# Ugt1a5 (UDP-glucuronosyltransferase), Mus musculus

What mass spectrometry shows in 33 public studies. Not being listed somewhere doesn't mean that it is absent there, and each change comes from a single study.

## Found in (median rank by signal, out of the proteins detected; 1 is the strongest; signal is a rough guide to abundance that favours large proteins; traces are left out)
  quadriceps muscle | #260 of 3100 (1 study)
  hepatocytes | #1500 of 7100 (2 studies, 57 to 2900)
  liver | #1200 of 4800 (30 studies, middle half 670 to 2000)
  brain | #6500 of 11000 (1 study)
  kidney | #6700 of 11000 (1 study)

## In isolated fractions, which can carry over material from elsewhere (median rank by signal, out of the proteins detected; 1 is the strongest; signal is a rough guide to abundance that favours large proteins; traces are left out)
  lung, nuclear extract | #420 of 7400 (1 study)
  liver, nuclear extract | #740 of 6500 (1 study)
  kidney, nuclear extract | #790 of 7200 (1 study)

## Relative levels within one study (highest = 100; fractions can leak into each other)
  liver 100, brain 18, kidney 14
  liver 100, brain 33, kidney 28

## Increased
  liver of mice; Coasy ASO vs control ASO, both on CDAHFD: 1.8× (n=6)
  liver of C57BL/6J mice; 4 weeks vs 1 week of age: quantified only in 4 weeks (n=10)

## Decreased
  liver of mice; CDAHFD vs regular chow: 2.1× (n=6)
  liver of mice; 2% cholesterol vs none, both Coasy ASO on CDAHFD: 1.9× (n=6)
  ultrapure mitochondria isolated from liver of adult male C57BL/6N mice on a high-fat diet vs ultrapure mitochondria isolated from liver of adult male C57BL/6N mice on a chow diet; high-fat diet vs chow diet, both vehicle-treated: 2.7× (n=3)

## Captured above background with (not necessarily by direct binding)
  benzonase-treated chromatin immunoprecipitates from formaldehyde-crosslinked liver of C57BL/6N mice; BMAL1 pull-down vs IgG control, with benzonase: 2.2× (n=4)

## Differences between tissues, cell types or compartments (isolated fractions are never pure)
  Mus musculus nuclear extract; kidney vs liver, ZT10: 2.7× higher (n=3)
  Mus musculus; liver vs brain: 5.6× higher (n=2)
  Mus musculus; liver vs brain: 3× higher (n=2)
  Mus musculus nuclear extract; lung vs liver, ZT7: 2.2× higher (n=3)